RuBisCO large subunit-binding protein subunit beta, chloroplastic (LOC101253117), Solanum lycopersicum [A0A3Q7ECG0]

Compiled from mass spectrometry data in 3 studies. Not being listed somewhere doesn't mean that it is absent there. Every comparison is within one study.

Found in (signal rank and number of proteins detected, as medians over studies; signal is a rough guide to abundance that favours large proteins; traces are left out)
stamen [rank 60 of 2100 (1 study)]
leaf [rank 120 of 2100 (1 study)]

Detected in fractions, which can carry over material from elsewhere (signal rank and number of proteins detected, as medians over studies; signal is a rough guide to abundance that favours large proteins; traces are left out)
phloem exudate [rank 43 of 1900 (1 study)]